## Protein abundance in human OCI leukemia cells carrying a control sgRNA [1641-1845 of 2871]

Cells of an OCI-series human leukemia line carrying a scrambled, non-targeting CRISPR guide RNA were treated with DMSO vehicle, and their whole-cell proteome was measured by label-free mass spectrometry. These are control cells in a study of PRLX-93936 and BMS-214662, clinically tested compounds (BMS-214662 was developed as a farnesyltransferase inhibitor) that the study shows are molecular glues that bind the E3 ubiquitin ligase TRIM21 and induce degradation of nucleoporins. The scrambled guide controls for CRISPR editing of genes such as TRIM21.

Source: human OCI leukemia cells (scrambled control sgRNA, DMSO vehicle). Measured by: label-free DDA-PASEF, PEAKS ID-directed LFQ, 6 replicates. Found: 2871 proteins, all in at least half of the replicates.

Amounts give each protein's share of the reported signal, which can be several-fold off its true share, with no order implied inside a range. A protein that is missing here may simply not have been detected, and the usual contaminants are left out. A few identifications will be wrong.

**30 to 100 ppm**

| symbol | accession | protein name |
| --- | --- | --- |
| ADA | P00813 | Adenosine deaminase |
| ATOX1 | O00244 | Copper transport protein ATOX1 |
| CTPS2 | Q9NRF8 | CTP synthase 2 |
| CYFIP1 | Q7L576 | Cytoplasmic FMR1-interacting protein 1 |
| DLGAP5 | Q15398 | Disks large-associated protein 5 |
| GAS7 | O60861 | Growth arrest-specific protein 7 |
| HINT2 | Q9BX68 | Adenosine 5'-monophosphoramidase HINT2 |
| HSP90AA5P | Q58FG0 | Putative heat shock protein HSP 90-alpha A5 |
| LARP7 | Q4G0J3 | La-related protein 7 |
| LYPLA1 | O75608 | Acyl-protein thioesterase 1 |
| MRPL54 | Q6P161 | Large ribosomal subunit protein mL54 |
| NRAS | P01111 | GTPase NRas |
| PABPC5 | Q96DU9 | Polyadenylate-binding protein 5 |
| PAFAH1B2 | P68402 | Platelet-activating factor acetylhydrolase IB subunit alpha2 |
| PMPCB | O75439 | Mitochondrial-processing peptidase subunit beta |
| PSME3IP1 | Q9GZU8 | PSME3-interacting protein |
| RBM15 | Q96T37 | RNA-binding protein 15 |
| SAFB | Q15424 | Scaffold attachment factor B1 |
| SBNO1 | A3KN83 | Protein strawberry notch homolog 1 |
| SCFD1 | Q8WVM8 | Sec1 family domain-containing protein 1 |
| SERF2 | P84101 | Small EDRK-rich factor 2 |
| SH3BP1 | Q9Y3L3 | SH3 domain-binding protein 1 |
| SLC1A5 | Q15758 | Neutral amino acid transporter B(0) |
| SMAP | O00193 | Small acidic protein |
| STK24 | Q9Y6E0 | Serine/threonine-protein kinase 24 |
| TNPO1 | Q92973 | Transportin-1 |
| UBLCP1 | Q8WVY7 | Ubiquitin-like domain-containing CTD phosphatase 1 |
| UQCRFS1 | P47985 | Cytochrome b-c1 complex subunit Rieske, mitochondrial |
| USO1 | O60763 | General vesicular transport factor p115 |
| VPS33B | Q9H267 | Vacuolar protein sorting-associated protein 33B |
| VPS35 | Q96QK1 | Vacuolar protein sorting-associated protein 35 |
| WDR75 | Q8IWA0 | WD repeat-containing protein 75 |
| ZNG1B | Q8IUF1 | Zinc-regulated GTPase metalloprotein activator 1B |

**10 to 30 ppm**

| symbol | accession | protein name |
| --- | --- | --- |
| ABHD12 | Q8N2K0 | Lysophosphatidylserine lipase ABHD12 |
| ACSL1 | P33121 | Long-chain-fatty-acid--CoA ligase 1 |
| ACTL6A | O96019 | Actin-like protein 6A |
| ADAM10 | O14672 | Disintegrin and metalloproteinase domain-containing protein 10 |
| AIMP2 | Q13155 | Aminoacyl tRNA synthase complex-interacting multifunctional protein 2 |
| AKR7A2 | O43488 | Aflatoxin B1 aldehyde reductase member 2 |
| ALDH1B1 | P30837 | Aldehyde dehydrogenase X, mitochondrial |
| ANKRD44 | Q8N8A2 | Serine/threonine-protein phosphatase 6 regulatory ankyrin repeat subunit B |
| ANKZF1 | Q9H8Y5 | tRNA endonuclease ANKZF1 |
| AP2S1 | P53680 | AP-2 complex subunit sigma |
| ASAH1 | Q13510 | Acid ceramidase |
| ATAD3B | Q5T9A4 | ATPase family AAA domain-containing protein 3B |
| ATP5PD | O75947 | ATP synthase peripheral stalk subunit d, mitochondrial |
| BAG2 | O95816 | BAG family molecular chaperone regulator 2 |
| BARGIN | Q6ZT62 | Bargin |
| BCCIP | Q9P287 | BRCA2 and CDKN1A-interacting protein |
| BMI1 | P35226 | Polycomb complex protein BMI-1 |
| BRD2 | P25440 | Bromodomain-containing protein 2 |
| CARS1 | P49589 | Cysteine--tRNA ligase, cytoplasmic |
| CASP2 | P42575 | Caspase-2 |
| CAST | P20810 | Calpastatin |
| CBFB | Q13951 | Core-binding factor subunit beta |
| CBR1 | P16152 | Carbonyl reductase [NADPH] 1 |
| CCDC6 | Q16204 | Coiled-coil domain-containing protein 6 |
| CCPG1 | Q9ULG6 | Cell cycle progression protein 1 |
| CDC27 | P30260 | Cell division cycle protein 27 homolog |
| CDK2 | P24941 | Cyclin-dependent kinase 2 |
| CELF1 | Q92879 | CUGBP Elav-like family member 1 |
| CFAP298 | P57076 | Cilia- and flagella-associated protein 298 |
| CHD3 | Q12873 | Chromodomain-helicase-DNA-binding protein 3 |
| CHI3L1 | P36222 | Chitinase-3-like protein 1 |
| CHMP2A | O43633 | Charged multivesicular body protein 2a |
| CIAO2B | Q9Y3D0 | Cytosolic iron-sulfur assembly component 2B |
| CISD2 | Q8N5K1 | CDGSH iron-sulfur domain-containing protein 2 |
| CNOT1 | A5YKK6 | CCR4-NOT transcription complex subunit 1 |
| COASY | Q13057 | Bifunctional coenzyme A synthase |
| COMT | P21964 | Catechol O-methyltransferase |
| COPB1 | P53618 | Coatomer subunit beta |
| COX17 | Q14061 | Cytochrome c oxidase copper chaperone |
| COX7C | P15954 | Cytochrome c oxidase subunit 7C, mitochondrial |
| CSNK1A1 | P48729 | Casein kinase I isoform alpha |
| CSNK2A2 | P19784 | Casein kinase II subunit alpha' |
| CSTB | P04080 | Cystatin-B |
| CYFIP2 | Q96F07 | Cytoplasmic FMR1-interacting protein 2 |
| DCTN3 | O75935 | Dynactin subunit 3 |
| DDX20 | Q9UHI6 | Probable ATP-dependent RNA helicase DDX20 |
| DLST | P36957 | Dihydrolipoyllysine-residue succinyltransferase component of 2-oxoglutarate dehydrogenase complex, mitochondrial |
| DNAJC10 | Q8IXB1 | DnaJ homolog subfamily C member 10 |
| EBNA1BP2 | Q99848 | Probable rRNA-processing protein EBP2 |
| ECI1 | P42126 | Enoyl-CoA delta isomerase 1, mitochondrial |
| EIF1B | O60739 | Eukaryotic translation initiation factor 1b |
| EIF2B1 | Q14232 | Translation initiation factor eIF2B subunit alpha |
| ERCC6L | Q2NKX8 | DNA excision repair protein ERCC-6-like |
| ERI1 | Q8IV48 | 3'-5' exoribonuclease 1 |
| ERO1A | Q96HE7 | ERO1-like protein alpha |
| FAM98B | Q52LJ0 | Protein FAM98B |
| FKBP7 | Q9Y680 | Peptidyl-prolyl cis-trans isomerase FKBP7 |
| FKBP8 | Q14318 | Peptidyl-prolyl cis-trans isomerase FKBP8 |
| FLII | Q13045 | Protein flightless-1 homolog |
| GABARAP | O95166 | Gamma-aminobutyric acid receptor-associated protein |
| GNL3 | Q9BVP2 | Guanine nucleotide-binding protein-like 3 |
| GPS1 | Q13098 | COP9 signalosome complex subunit 1 |
| GSPT2 | Q8IYD1 | Eukaryotic peptide chain release factor GTP-binding subunit ERF3B |
| GUSB | P08236 | Beta-glucuronidase |
| HIBADH | P31937 | 3-hydroxyisobutyrate dehydrogenase, mitochondrial |
| HIP1 | O00291 | Huntingtin-interacting protein 1 |
| HMBS | P08397 | Porphobilinogen deaminase |
| HSP90B2P | Q58FF3 | Putative endoplasmin-like protein |
| IL18 | Q14116 | Interleukin-18 |
| INF2 | Q27J81 | Inverted formin-2 |
| IPO7 | O95373 | Importin-7 |
| KAT7 | O95251 | Histone acetyltransferase KAT7 |
| KCNAB1 | Q14722 | Voltage-gated potassium channel subunit beta-1 |
| KHDRBS2 | Q5VWX1 | KH domain-containing, RNA-binding, signal transduction-associated protein 2 |
| KPNA6 | O60684 | Importin subunit alpha-7 |
| LYN | P07948 | Tyrosine-protein kinase Lyn |
| LYPLA2 | O95372 | Acyl-protein thioesterase 2 |
| LZTFL1 | Q9NQ48 | Leucine zipper transcription factor-like protein 1 |
| MFAP1 | P55081 | Microfibrillar-associated protein 1 |
| MIA3 | Q5JRA6 | Transport and Golgi organization protein 1 homolog |
| MIX23 | Q4VC31 | Protein MIX23 |
| MMUT | P22033 | Methylmalonyl-CoA mutase, mitochondrial |
| MOB1A | Q9H8S9 | MOB kinase activator 1A |
| MRPL44 | Q9H9J2 | Large ribosomal subunit protein mL44 |
| MRPL46 | Q9H2W6 | Large ribosomal subunit protein mL46 |
| MRPL53 | Q96EL3 | Large ribosomal subunit protein mL53 |
| MYO1G | B0I1T2 | Unconventional myosin-Ig |
| NAP1L1 | P55209 | Nucleosome assembly protein 1-like 1 |
| NCAPD2 | Q15021 | Condensin complex subunit 1 |
| NCOA5 | Q9HCD5 | Nuclear receptor coactivator 5 |
| NDUFA2 | O43678 | NADH dehydrogenase [ubiquinone] 1 alpha subcomplex subunit 2 |
| NDUFAF2 | Q8N183 | NADH dehydrogenase [ubiquinone] 1 alpha subcomplex assembly factor 2 |
| NEMF | O60524 | Ribosome quality control complex subunit NEMF |
| NTPCR | Q9BSD7 | Cancer-related nucleoside-triphosphatase |
| NUDT1 | P36639 | Oxidized purine nucleoside triphosphate hydrolase |
| NUDT3 | O95989 | Diphosphoinositol polyphosphate phosphohydrolase 1 |
| NUF2 | Q9BZD4 | Kinetochore protein Nuf2 |
| NXF1 | Q9UBU9 | Nuclear RNA export factor 1 |
| ORC6 | Q9Y5N6 | Origin recognition complex subunit 6 |
| PAPSS1 | O43252 | Bifunctional 3'-phosphoadenosine 5'-phosphosulfate synthase 1 |
| PES1 | O00541 | Pescadillo homolog |
| PIK3AP1 | Q6ZUJ8 | Phosphoinositide 3-kinase adapter protein 1 |
| PIK3R1 | P27986 | Phosphatidylinositol 3-kinase regulatory subunit alpha |
| PITPNA | Q00169 | Phosphatidylinositol transfer protein alpha isoform |
| PKN1 | Q16512 | Serine/threonine-protein kinase N1 |
| POLD3 | Q15054 | DNA polymerase delta subunit 3 |
| POLE4 | Q9NR33 | DNA polymerase epsilon subunit 4 |
| POP7 | O75817 | Ribonuclease P protein subunit p20 |
| PPP1R12A | O14974 | Protein phosphatase 1 regulatory subunit 12A |
| PPP2R1B | P30154 | Serine/threonine-protein phosphatase 2A 65 kDa regulatory subunit A beta isoform |
| PPP2R5D | Q14738 | Serine/threonine-protein phosphatase 2A 56 kDa regulatory subunit delta isoform |
| PRIM1 | P49642 | DNA primase small subunit |
| PRP4K | Q13523 | Serine/threonine-protein kinase PRP4 homolog |
| PSPC1 | Q8WXF1 | Paraspeckle component 1 |
| PTBP3 | O95758 | Polypyrimidine tract-binding protein 3 |
| PTPN11 | Q06124 | Tyrosine-protein phosphatase non-receptor type 11 |
| PUS7 | Q96PZ0 | Pseudouridylate synthase 7 homolog |
| RAB18 | Q9NP72 | Ras-related protein Rab-18 |
| RAB3GAP1 | Q15042 | Rab3 GTPase-activating protein catalytic subunit |
| RAB5A | P20339 | Ras-related protein Rab-5A |
| RAC1 | P63000 | Ras-related C3 botulinum toxin substrate 1 |
| RAD18 | Q9NS91 | E3 ubiquitin-protein ligase RAD18 |
| RBM12 | Q9NTZ6 | RNA-binding protein 12 |
| RCSD1 | Q6JBY9 | CapZ-interacting protein |
| RFC5 | P40937 | Replication factor C subunit 5 |
| RNPEP | Q9H4A4 | Aminopeptidase B |
| RNPS1 | Q15287 | RNA-binding protein with serine-rich domain 1 |
| RPP30 | P78346 | Ribonuclease P protein subunit p30 |
| RYBP | Q8N488 | RING1 and YY1-binding protein |
| SDAD1 | Q9NVU7 | Protein SDA1 homolog |
| SDHB | P21912 | Succinate dehydrogenase [ubiquinone] iron-sulfur subunit, mitochondrial |
| SEC16A | O15027 | Protein transport protein Sec16A |
| SEH1L | Q96EE3 | Nucleoporin SEH1 |
| SELENOH | Q8IZQ5 | Selenoprotein H |
| SLC25A22 | Q9H936 | Mitochondrial glutamate carrier 1 |
| SLC25A3 | Q00325 | Solute carrier family 25 member 3 |
| SMARCA1 | P28370 | SWI/SNF-related matrix-associated actin-dependent regulator of chromatin subfamily A member 1 |
| SMARCB1 | Q12824 | SWI/SNF-related matrix-associated actin-dependent regulator of chromatin subfamily B member 1 |
| SMN1 | Q16637 | Survival motor neuron protein |
| SPTBN1 | Q01082 | Spectrin beta chain, non-erythrocytic 1 |
| SRPRB | Q9Y5M8 | Signal recognition particle receptor subunit beta |
| SSBP1 | Q04837 | Single-stranded DNA-binding protein, mitochondrial |
| SUGP2 | Q8IX01 | SURP and G-patch domain-containing protein 2 |
| SUMO2 | P61956 | Small ubiquitin-related modifier 2 |
| SYMPK | Q92797 | Symplekin |
| TASOR | Q9UK61 | Protein TASOR |
| TFEB | P19484 | Transcription factor EB |
| TMX2 | Q9Y320 | Thioredoxin-related transmembrane protein 2 |
| TNS3 | Q68CZ2 | Tensin-3 |
| TPD52 | P55327 | Tumor protein D52 |
| TRIM33 | Q9UPN9 | E3 ubiquitin-protein ligase TRIM33 |
| TSG101 | Q99816 | Tumor susceptibility gene 101 protein |
| TUBB3 | Q13509 | Tubulin beta-3 chain |
| UBR4 | Q5T4S7 | E3 ubiquitin-protein ligase UBR4 |
| UBR5 | O95071 | E3 ubiquitin-protein ligase UBR5 |
| UFL1 | O94874 | E3 UFM1-protein ligase 1 |
| UFM1 | P61960 | Ubiquitin-fold modifier 1 |
| UQCRC1 | P31930 | Cytochrome b-c1 complex subunit 1, mitochondrial |
| USP11 | P51784 | Ubiquitin carboxyl-terminal hydrolase 11 |
| USP24 | Q9UPU5 | Ubiquitin carboxyl-terminal hydrolase 24 |
| USP48 | Q86UV5 | Ubiquitin carboxyl-terminal hydrolase 48 |
| VARS1 | P26640 | Valine--tRNA ligase |
| VBP1 | P61758 | Prefoldin subunit 3 |
| VPS4A | Q9UN37 | Vacuolar protein sorting-associated protein 4A |
| WAS | P42768 | Actin nucleation-promoting factor WAS |
| WASF2 | Q9Y6W5 | Actin-binding protein WASF2 |
| WDR4 | P57081 | tRNA (guanine-N(7)-)-methyltransferase non-catalytic subunit WDR4 |
| ZC3H4 | Q9UPT8 | Zinc finger CCCH domain-containing protein 4 |
| ZMYND8 | Q9ULU4 | MYND-type zinc finger-containing chromatin reader ZMYND8 |
| ZNF326 | Q5BKZ1 | DBIRD complex subunit ZNF326 |
| ZNF622 | Q969S3 | Cytoplasmic 60S subunit biogenesis factor ZNF622 |
| ZW10 | O43264 | Centromere/kinetochore protein zw10 homolog |